== Mus musculus Poln – DNA polymerase nu ==

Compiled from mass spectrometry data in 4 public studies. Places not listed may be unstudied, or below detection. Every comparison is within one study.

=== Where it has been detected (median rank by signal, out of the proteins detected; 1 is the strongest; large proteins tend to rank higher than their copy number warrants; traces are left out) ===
• cortical GFP-negative cells; #2100 of 4700 (1 study)

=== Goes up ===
• mouse embryonic fibroblasts and early iPSC colonies during reprogramming with Yamanaka factors; CYLD-deficient vs wild-type, day 3 of reprogramming: 2.5× (n=3)

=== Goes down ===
• subcellular fractions of mouse Ba/F3 cells expressing FLT3-ITD in the juxtamembrane domain; midostaurin (100 nM, 24 h) vs untreated: quantified only in JMD F2 untreated (n=3)
• mouse embryonic fibroblasts and early iPSC colonies during reprogramming with Yamanaka factors; day 3 vs day 0 of reprogramming, wild-type: 2× (n=3)
• sorted male germ cells from mouse testis; early diplotene vs late pachytene spermatocytes: 2.8× (n=3)